== Class B acid phosphatase (aphA), Escherichia coli ==

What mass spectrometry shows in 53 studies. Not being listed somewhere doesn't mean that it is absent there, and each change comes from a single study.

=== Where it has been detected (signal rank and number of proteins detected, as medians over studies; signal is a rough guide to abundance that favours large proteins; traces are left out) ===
- adhered cells  no. 450 of 1000 (1 study)
- cultured cells  no. 670 of 1900 (45 studies, middle half 540 to 890)
- cultured cells (Escherichia coli with Piromyces finnis)  no. 680 of 1600 (1 study)
- cultured cells (Escherichia coli with Escherichia virus T7)  no. 920 of 2700 (1 study)
- biofilm  no. 830 of 2100 (2 studies, 790 to 860)
- cultured cells (Escherichia coli with Escherichia phage hildybeyeler)  no. 1000 of 2400 (1 study)

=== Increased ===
- Escherichia coli MG1655 cells grown in LB | dnaKJ deletion vs wild type | 1.6× (n=2)
- Escherichia coli MG1655 cells grown in LB | dnaKJ and lon deletion vs wild type | 1.6× (n=2)
- Escherichia coli K-12 cells | norvaline added vs no addition, editing-deficient IleRS | 1.7× (n=4)
- uropathogenic Escherichia coli CFT073 cells grown in MOPS glucose minimal medium | fur ryhB double deletion vs wild type, anaerobic growth | 1.5× (n=3)
- Escherichia coli K-12 MG1655 cells grown in Gutnick minimal medium and nitrogen-starved for 24 h | sdsR deletion vs wild type | 1.4× (n=3)
- Escherichia coli K-12 MG1655 cells grown in Gutnick minimal medium and nitrogen-starved for 24 h | hfq deletion vs wild type | 1.7× (n=3)
- engineered formatotrophic Escherichia coli K4 strains carrying the mevalonate pathway plasmid | evolved K4Me2 vs K4e parental strain, during mevalonate production | 1.7× (n=4)
- engineered formatotrophic Escherichia coli K4 strains | K4M* strain vs K4e parental strain | 12× (n=3)
- engineered formatotrophic Escherichia coli K4 strains | evolved K4Me1 vs K4e parental strain | 8.4× (n=3)
- engineered formatotrophic Escherichia coli K4 strains | evolved K4Me2 vs K4e parental strain | 23× (n=3)
- Escherichia coli cells grown in M9 minimal medium | glucose plus casamino acids vs glucose only, strain LY177 | 3× (n=3)

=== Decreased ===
- Escherichia coli cells | pta mutant vs wild type | 1.8× (n=3)
- Escherichia coli W3110 Δrha cells carrying a rhamnose-inducible expression vector, grown in LB | periplasmic hGH production (Hbp signal peptide) vs empty vector | 1.6× (n=3)
- Escherichia coli K12 cells recovered from titanium discs after 24 h | nanopillar surface NW-850-5 vs smooth titanium control surface | 2.6× (n=3)
- Escherichia coli K-12 MG1655 cells grown in MOPS glucose minimal medium | aerobic vs anaerobic growth, wild type | 2× (n=3)
- Escherichia coli K-12 cells growing in LB | 90 min outgrowth vs stationary phase (0 min) | 2.1× (n=2)
- Escherichia coli ATCC 25922 grown to early stationary phase in Mueller-Hinton broth | nitroxoline-resistant mutant M1 vs wild type | 2.2× (n=4)
- Escherichia coli ATCC 25922 grown to early stationary phase in Mueller-Hinton broth | nitroxoline-resistant mutant M7 vs wild type | 3.5× (n=4)
- Escherichia coli ATCC 25922 grown to early stationary phase in Mueller-Hinton broth | nitroxoline-resistant mutant M10 vs wild type | 3.2× (n=4)
- Escherichia coli K-12 MG1655 cultures | lon E240K suppressor vs rnpA49 parent, both at 30 C | 1.5× (n=2)
- Escherichia coli K-12 MG1655 cultures | lon E240K suppressor vs rnpA49 parent, both at 40 C | 1.6× (n=2)
- Escherichia coli K-12 MG1655 cultures | 5x rnpA49 amplification vs rnpA49 parent, both at 40 C | 1.4× (n=2)
- Escherichia coli ATCC 25922 cells grown in LB to early stationary phase | corramycin (0.125x MIC) vs DMSO | 2.7× (n=4)
- Escherichia coli BLR(DE3) cells grown in Luria Bertani broth | stationary phase (22 h) vs exponential phase (3 h) | 32× (n=5)